# Sus scrofa Chymotrypsin-like elastase family member 1 (CELA1) [P00772]

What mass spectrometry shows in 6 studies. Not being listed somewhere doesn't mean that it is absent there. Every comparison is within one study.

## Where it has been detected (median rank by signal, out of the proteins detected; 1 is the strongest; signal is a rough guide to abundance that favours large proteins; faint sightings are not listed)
  ileal contents | rank 27 of 270 (1 study)
  feces (microbial community with Sus scrofa domesticus) | rank 75 of 160 (1 study)
  proximal colon | rank 1100 of 3500 (1 study)
  pancreas | rank 1800 of 6500 (2 studies, 50 to 3500)
  cecum | rank 1500 of 3500 (1 study)
  anterior pituitary cells | rank 4300 of 6400 (1 study)